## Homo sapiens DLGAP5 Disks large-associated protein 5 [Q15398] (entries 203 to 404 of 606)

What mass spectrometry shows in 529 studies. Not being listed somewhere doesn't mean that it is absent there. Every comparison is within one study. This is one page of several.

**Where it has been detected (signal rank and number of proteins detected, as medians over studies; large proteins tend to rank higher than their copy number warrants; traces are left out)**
- KG-1 cells — no. 3100 of 6000 (1 study)
- MEG-01 cells — no. 3400 of 7400 (1 study)
- MDA-MB-415 cells — no. 2500 of 4000 (1 study)
- KM12L4a cells — no. 3000 of 5600 (1 study)
- NB1 cells — no. 3600 of 8300 (2 studies, 2800 to 4500)
- SW620 cells — no. 3300 of 6800 (3 studies, 3000 to 3800)
- mammary epithelial and breast cancer cell lines — no. 2600 of 4300 (1 study)
- cultured cancer cells — no. 3700 of 8300 (1 study)
- PL-21 cells — no. 3100 of 5700 (1 study)
- T-REx-293 cells — no. 3400 of 7100 (2 studies, 3100 to 3800)
- Huh7 cells — no. 3600 of 7600 (7 studies, 2400 to 4300)
- OE33 cells — no. 3000 of 5500 (1 study)
- KCNR cells — no. 3800 of 8700 (1 study)
- U1 cells (Homo sapiens with Human immunodeficiency virus 1) — no. 3300 of 6400 (1 study)
- AML cells — no. 3400 of 6600 (1 study)
- C-28/I2 cells — no. 2600 of 3800 (1 study)
- A431 cells — no. 3700 of 7900 (1 study)
- H460 cells — no. 3400 of 6500 (1 study)
- tumor pericytes — no. 3100 of 5600 (1 study)
- SU.86.86 cells — no. 3700 of 7900 (1 study)
- OCI-AML2 cells — no. 3300 of 6100 (1 study)
- 22Rv1 cells — no. 3400 of 6300 (4 studies, 3100 to 3400)
- HBEC3-KT cells — no. 2900 of 4600 (1 study)
- VL-17A cells — no. 3300 of 6100 (1 study)
- HEK293A cells — no. 2800 of 4400 (1 study)
- CD8+ CAR-T cells — no. 3400 of 6400 (1 study)
- colon cancer cells — no. 3400 of 6100 (1 study)
- DKFZ-BT66 cells — no. 3300 of 5700 (1 study)
- WM239A cells — no. 3700 of 7200 (1 study)
- RPE-1 cells — no. 2900 of 4600 (1 study)
- MelJuSo cells — no. 3600 of 6700 (1 study)
- PLB-985 cells — no. 3400 of 5900 (1 study)
- SK-MEL-2 cells — no. 3500 of 6600 (1 study)
- A549 cells (Homo sapiens with Influenza B virus) — no. 3200 of 5300 (1 study)
- THP-1 cells — no. 3400 of 6100 (8 studies, middle half 2000 to 3700)
- NB4 cells — no. 3400 of 6000 (1 study)
- A549-hACE2 cells (Homo sapiens with Severe acute respiratory syndrome coronavirus 2) — no. 3600 of 6700 (1 study)
- KM12SM cells — no. 3600 of 6700 (1 study)
- DLD-1 cells — no. 4200 of 8900 (3 studies, 3600 to 5700)
- umbilical vein endothelial cells — no. 3400 of 5900 (2 studies, 3100 to 3700)
- OCI-AML5 cells — no. 3400 of 5900 (1 study)
- SK-MEL-147 cells — no. 4000 of 8000 (1 study)
- SNU-387 cells — no. 3500 of 6300 (2 studies, 3100 to 4000)
- CD4+ T cells — no. 3900 of 7700 (2 studies, 3800 to 4100)
- SCC13 cells — no. 3000 of 4400 (1 study)
- H4 cells — no. 3200 of 5100 (1 study)
- Calu-3 cells (Homo sapiens with Severe acute respiratory syndrome coronavirus 2) — no. 3900 of 7400 (2 studies, 3300 to 4600)
- A549-hACE2 cells — no. 3700 of 6700 (1 study)
- MM.1S cells — no. 3700 of 6400 (4 studies, 1900 to 4700)
- IMR-90 cells — no. 3900 of 7500 (1 study)
- cerebral organoids — no. 3400 of 5400 (3 studies, 1200 to 4500)
- HFFF-TERT fibroblasts (Homo sapiens with Human betaherpesvirus 5) — no. 4000 of 7800 (1 study)
- aortic endothelial cells — no. 4300 of 8600 (1 study)
- OVSAHO cells — no. 3300 of 5000 (1 study)
- trophoblast stem cells — no. 3300 of 5200 (2 studies, 2800 to 3900)
- HFFF-TERT fibroblasts (Homo sapiens with human cytomegalovirus) — no. 4000 of 7300 (1 study)
- KYSE-270 cells — no. 4200 of 8300 (1 study)
- IGROV1 cells — no. 3400 of 5200 (1 study)
- ML-2 cells — no. 3600 of 5800 (1 study)
- brain microvascular endothelial cells — no. 3400 of 5300 (3 studies, 2600 to 3700)
- U251 cells — no. 3800 of 6600 (2 studies, 3300 to 4400)
- DKFZ-BT40 cells — no. 3600 of 5600 (1 study)
- Caco-2 cells (Homo sapiens with Severe acute respiratory syndrome coronavirus 2) — no. 3300 of 4900 (3 studies, 2600 to 4400)
- EBC-1 cells — no. 4000 of 7100 (1 study)
- cholangiocytes — no. 4200 of 7500 (1 study)
- SKM-1 cells — no. 3700 of 6000 (1 study)
- SIG-M5 cells — no. 3700 of 5800 (1 study)
- kidney endothelial cells — no. 4500 of 8500 (1 study)
- iPSC-derived cardiomyocytes — no. 4600 of 8600 (2 studies, 3800 to 5300)
- PEO1 cells — no. 4000 of 6300 (1 study)
- iPSC-derived astrocytes (Homo sapiens with JC polyomavirus) — no. 4400 of 7600 (1 study)
- LP-1 cells — no. 4600 of 8100 (1 study)
- A549 cells (Homo sapiens with Influenza A virus) — no. 4800 of 8800 (2 studies, 3300 to 6300)
- placenta barrier model — no. 4400 of 7200 (1 study)
- blastocyst — no. 3900 of 5800 (1 study)
- SK-N-BE(2) cells — no. 4200 of 6600 (2 studies, 3700 to 4700)
- TEX cells — no. 4300 of 6800 (1 study)
- Huh7 cells (Homo sapiens with SARS coronavirus) — no. 4200 of 6500 (1 study)
- OV231 cells — no. 4500 of 7200 (1 study)
- gastric cancer cell lines — no. 4600 of 7500 (1 study)
- Huh7 cells (Homo sapiens with MERS coronavirus) — no. 4400 of 6900 (1 study)
- EOL-1 cells — no. 4100 of 5900 (1 study)
- HUVEC — no. 4900 of 8500 (3 studies, 4000 to 6400)
- induced neurons — no. 4800 of 8000 (2 studies, 3800 to 5900)
- HMy2.C1R cells — no. 4800 of 7700 (1 study)
- HepG2 cells — no. 4900 of 7900 (6 studies, 3400 to 5600)
- MCF10A cells — no. 4800 of 7400 (3 studies, 1900 to 4900)
- lentoid bodies — no. 5200 of 8700 (1 study)
- pericytes (Homo sapiens with Severe acute respiratory syndrome coronavirus 2) — no. 4500 of 6500 (1 study)
- Calu-3 cells — no. 4900 of 7400 (1 study)
- lung endothelial cells — no. 5300 of 8500 (1 study)
- OPM-2 cells — no. 5300 of 8100 (1 study)
- SW1463 cells — no. 5800 of 8600 (1 study)
- head and neck squamous cell carcinoma tumor — no. 6100 of 9200 (1 study)
- Merkel cell carcinoma xenograft tumor (Homo sapiens with Mus musculus) — no. 7100 of 11000 (1 study)

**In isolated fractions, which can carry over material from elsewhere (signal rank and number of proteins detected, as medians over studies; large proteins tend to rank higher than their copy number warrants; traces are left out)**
- fibroblasts, cytosol (Homo sapiens with Murine respirovirus) — no. 500 of 5900 (1 study)
- fibroblasts, cytosol — no. 540 of 6100 (1 study)
- HEK293T cells, gel filtration complex fractions — no. 380 of 1500 (1 study)
- BEAS-2B cells, nucleus — no. 660 of 3600 (1 study)
- Huh7 cells, nucleus — no. 860 of 4200 (1 study)
- K562 cells, NP-40-soluble fraction — no. 1200 of 5400 (1 study)
- fibroblasts, organelles (Homo sapiens with Murine respirovirus) — no. 1700 of 6700 (1 study)

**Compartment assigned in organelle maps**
- nucleus — HEK293 cells, U2OS cells
- microtubule cytoskeleton — HEK293 cells
- nucleus/chromatin — U2OS cells
- cytosol — SGBS preadipocytes

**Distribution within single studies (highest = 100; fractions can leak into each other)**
- BT-549 cells 100, HCC1937 cells 96, HCC70 cells 76, HCC1954 cells 74, down to SK-BR-3 cells 36
- SUM149PT cells 100, HCC38 cells 95, CAL-51 cells 92, HCC1143 cells 77, down to HCC1419 cells 39
- induced pluripotent stem cells 100, embryoid bodies 77, foreskin fibroblasts 43
- induced pluripotent stem cells 100, RKO cells 47, HT-29 cells 36
- embryonic stem cells 100, embryoid bodies 66, foreskin fibroblasts 54
- embryonic stem cells 100, embryoid bodies 50, foreskin fibroblasts 49
- U-937 cells 100, MM6 cells 89, UT-7 cells 65, SD-1 cells 64, down to ME-1 cells 10
- COR-L24 cells 100, SU.86.86 cells 37, KYSE-270 cells 28, TT cells 10
- HEK293T cells 100, Jurkat cells 79, CAL-33 cells 50, SK-N-AS cells 49
- U2OS cells 100, RPE1 cells 65, HEK293T cells 51, HCT116 cells 50
- HLE cells 100, HLF cells 92, PH5CH hepatocytes 89, Huh7 cells 84, down to HepG2 cells 18
- NCI-H2030 cells 100, BLM cells 63, LPS141 cells 49, NCI-H1975 cells 48, down to SK-MEL-2 cells 21
- SW1990 cells 100, MIA PaCa-2 cells 94, Panc 10.05 cells 48, HPAC cells 40, down to AsPC-1 cells 10
- U2OS cells 100, K562 cells 89, Jurkat cells 51, HEK293 cells 35, down to LNCaP cells 2
- PH5CM-LTb1 cells 100, PH5CH-LTm cells 90, HLE cells 83, HLF cells 76, down to HepG2 cells 15
- NCI-H23 cells culture medium 100, NCI-H1975 cells culture medium 55, NCI-H1437 cells culture medium 43
- NIH:OVCAR-3 cells 100, JHOC-5 cells 50, A2780 cells 32, OVSAHO cells 30, down to KURAMOCHI cells 17
- fractions of neural stem cells: nucleus 100, whole 27, cytosol 14
- K562 cells 100, MOLM-16 cells 54, NOMO-1 cells 48
- fractions of HEK293T cells: whole 100, microsomes 73, REEP5-positive ER membrane vesicles 56

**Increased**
- human A1847 ovarian cancer cells | thalidomide-degrader-resistant vs parental | 1.9x (n=4)
- primary B cells isolated from human peripheral blood and cultured | EBV infection (2 days) vs uninfected | 1.6x (n=3)
- primary B cells isolated from human peripheral blood and cultured | EBV infection (4 days) vs uninfected | 14x (n=3)
- primary B cells isolated from human peripheral blood and cultured | EBV infection (7 days) vs uninfected | 14x (n=3)
- primary B cells isolated from human peripheral blood and cultured | EBV infection (14 days) vs uninfected | 13x (n=3)
- primary B cells isolated from human peripheral blood and cultured | EBV infection (28 days) vs uninfected | 12x (n=3)
- human Calu-3 cells | SARS-CoV-2 infection (24 h) vs mock | 1.3x (n=3)
- human HCT116 colorectal cancer cells | BRG1 knockout after 8 months vs early time point | 1.4x (n=2)
- crude chromatin fraction of human HEK293 cells | heat shock vs control | 2.2x (n=3)
- human HEK293 cells | COX6B1 knockout vs wild type | 1.6x (n=3)
- human HEK293T cells | MLN4924 (2 µM, 24 h) vs DMSO | 1.9x (n=3)
- human HEK293T cells | chronic heat stress 39 °C for 1 day vs 37 °C, wild type | 1.5x (n=3)
- human HEK293T cells | miR-34a vs negative control siRNA | 1.5x (n=5)
- human HEK293T cells | abasic-modified miR-34a vs negative control siRNA | 1.4x (n=5)
- human HEK293T cells | MG132 vs DMSO in complete medium | 2.1x (n=4)
- human HEK293T cells | MLN4924 vs DMSO in complete medium | 2.7x (n=4)
- human HEK293T cells | MG132 vs DMSO in cysteine-free medium | 1.7x (n=4)
- human HEK293T cells | MLN4924 vs DMSO in cysteine-free medium | 2x (n=4)
- human Hep3B hepatoma cells with endogenous PNPLA3 (HiBiT-tagged) | PNPLA3-I148M vs wild-type PNPLA3 | 1.4x (n=8)
- human HT-1080 cells | NCGC-6782 (1 µM, 24 h) vs DMSO | 1.5x (n=4)
- human HT-1080 cells | PSTK knockout vs wild type, both treated with BSO | 2.6x (n=5)
- human hTERT-RPE-1 cells synchronised with palbociclib | 10 h (G2) vs 0 h after release from palbociclib arrest | 1.9x (n=2)
- human hTERT-RPE-1 cells synchronised with palbociclib | 15 h (M/early G1) vs 0 h after release from palbociclib arrest | 3x (n=2)
- day-12 induced neurons derived from human H9 embryonic stem cells | FAM134A/B/C, TEX264 and CCPG1 quintuple knockout vs wild type | 1.3x (n=3)
- day-12 induced neurons derived from human H9 embryonic stem cells | CCPG1 loss added to FAM134A/B/C and TEX264 quadruple knockout (quintuple vs quadruple knockout) | 1.3x (n=3)
- day-12 induced neurons derived from human H9 embryonic stem cells | ATG12 knockout vs wild type | 1.3x (n=3)
- human induced pluripotent stem cells 201B7 vs human dermal fibroblasts HDF1388 in culture | iPSC 201B7 vs parental dermal fibroblasts | 5.4x (n=3)
- human induced pluripotent stem cells differentiated into keratinocytes in culture | passage 0 vs day 17 of differentiation | 2.1x (n=5)
- human K029A melanoma cells | chronic BRAF-inhibitor resistant vs parental, both DMSO-treated | 1.3x (n=3)
- human K029A melanoma cells | pitavastatin plus GGPP vs pitavastatin alone, in BRAF-inhibitor resistant cells | 2.1x (n=3)
- lysosomes isolated by Lyso-IP from human K562 CRISPRi cells (total lysosomal extract) | ATP6V1E1 knockdown vs non-targeting control | 1.4x (n=3)
- human LM3 hepatocellular carcinoma cells | MALAT1 knockdown vs negative control | 2.2x (n=3)
- early-stage non-small cell lung cancer tumours | squamous cell carcinoma vs adenocarcinoma | 1.5x (n=32)
- early-stage non-small cell lung cancer tumours | large cell carcinoma vs adenocarcinoma | 1.8x (n=22)
- early-stage non-small cell lung cancer tumours | large cell neuroendocrine carcinoma vs adenocarcinoma | 2.4x (n=10)
- human MEL202 uveal melanoma cells with SF3B1 R625G mutation | talazoparib (50 nM, 48 h) vs DMSO | 1.6x (n=3)
- human pancreatic ductal adenocarcinoma cells | sotorasib plus JWJ-01-306 vs sotorasib alone (5 days) | 1.5x (n=3)
- human PC3 prostate cancer cells vs human RWPE-1 benign prostate epithelial cells | PC3 prostate cancer cells vs benign RWPE-1 cells, both in MEM | 3.9x (n=3)
- human PSN1 pancreatic cancer cells | JNJ-64619178 plus indisulam (96 h) vs DMSO | 1.9x (n=8)
- human RD embryonal rhabdomyosarcoma cells | STAU1 knockdown vs control | 2.8x (n=3)
- human induced pluripotent stem cell-derived retinal pigment epithelium monolayers | 48 h after enzymatic dissociation vs undissociated monolayer | 5x (n=3)
- human RWPE-1 benign prostate epithelial cells | KSFM vs MEM culture medium in RWPE-1 cells | 1.5x (n=3)
- human SK-N-BE2 neuroblastoma cells | VZV infection (48 h) vs uninfected | 2.9x (n=12)
- human SK-N-BE2 neuroblastoma cells | VZV infection (30 h) vs uninfected | 2.4x (n=4)
- human SUM159 breast cancer cells | MZ1-resistant vs parental | 1.8x (n=4)
- human U251 glioblastoma cells | 10 µM ALGERNON (72 h) vs untreated | 2.5x (n=3)
- human U251 glioblastoma cells carrying doxycycline-inducible shRNA | DYRK1A knockdown (doxycycline 72 h) vs same cells without doxycycline | 1.9x (n=3)
- human U251 glioblastoma cells under continuous temozolomide treatment | temozolomide for 21 days vs untreated | 1.6x (n=5)
- human U-2 OS osteosarcoma cells | CPSF6 knockdown vs non-silencing control, both at 32 °C | 2.5x (n=4)
- human U-2 OS osteosarcoma cells | 32 °C vs 37 °C in CPSF6 knockdown cells | 4.4x (n=4)

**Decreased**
- human 1BR3-hTERT immortalized fibroblasts | 6 Gy irradiation (48 h) vs untreated, in PBRM1 knockout cells | 2.3x (n=2)
- human A375 melanoma cells | vemurafenib (24 h) vs untreated | 2x (n=3)
- human A375 melanoma cells | riboflavin-deficient vs 1 µM riboflavin medium, 144 h | 2.6x (n=5)
- human A431 epidermoid carcinoma cells | gefitinib (48 h) vs untreated, both with BCL6 siRNA | 1.6x (n=3)
- human A549 cells | PR8 wild-type influenza A virus infection vs mock | 3.3x (n=6)
- human A549 cells | PR8 virus with NS1 F103/M106 infection vs mock | 2.5x (n=6)
- human A549 lung adenocarcinoma cells pre-treated with interferon alpha | RTCB knockout vs non-targeting control, both pre-treated with interferon alpha | quantified only in NTC control (n=4)
- human A549 lung adenocarcinoma cells | bleomycin (60 ug/mL, 72 h) vs DMSO control | quantified only in DMSO control (n=5)
- human A549 lung epithelial cells | A. baumannii outer membrane vesicles (100 μg/ml, 3 h) vs PBS | 1.5x (n=5)
- human A549 lung adenocarcinoma cells | dexamethasone (1 µM, 48 h) vs untreated | 3x (n=4)
- human A549 cells | influenza A virus infection (18 h) vs mock | 2x (n=3)
- human A549 lung carcinoma cells | cisplatin vs dimethylformamide vehicle | 2.1x (n=5)
- human A549-ACE2 cells | SARS-CoV-2 infection (24 h) vs mock | 2.2x (n=4)
- human A673 Ewing sarcoma cells with doxycycline-inducible EWSR1-FLI1 shRNA | doxycycline-induced EWSR1-FLI1 knockdown vs untreated | 1.6x (n=3)
- differentiated polarized monolayers of human ARPE-19 cells | LPS (24 h) vs untreated | 1.5x (n=3)
- human BT474 breast cancer cells | 20 µM E2 vs untreated | 3.4x (n=4)
- human CD4+ T cells infected in vitro with wild-type HIV-1 | tazemetostat vs DMSO, wild-type HIV-1 infection | 2.4x (n=6)
- primary human CD4 T cells | 1000 U interferon-beta vs vehicle at time point 7 | 1.5x (n=4)
- human CHLA-266 atypical teratoid/rhabdoid tumor cells | KIF3A knockdown vs control siRNA | 1.7x (n=4)
- 10-week cortical organoids differentiated from human induced pluripotent stem cells vs human induced pluripotent stem cells (UCLiOO017-A-1 line) | cortical organoids (IDMA medium) vs undifferentiated iPSCs | quantified only in iPSC (n=3)
- cultured human cells (FamB set) | Torin vs DMSO | 1.4x (n=4)
- cultured human cells | FBL knockdown vs scrambled control, 96 h | 1.6x (n=3)
- human neural stem cells differentiated in culture for 14 days vs human neural stem cells in culture | 14 days of differentiation (PBS) vs undifferentiated | 2x (n=3)
- human DU145 prostate cancer cells | GC7 vs untreated | 1.6x (n=3)
- embryoid bodies differentiated from human hi12 iPSCs vs human hi12 induced pluripotent stem cells | embryoid bodies vs iPSCs | 1.3x (n=3)
- embryoid bodies differentiated from human H9 embryonic stem cells vs human H9 embryonic stem cells | embryoid body differentiation vs undifferentiated stem cells | 1.5x (n=3)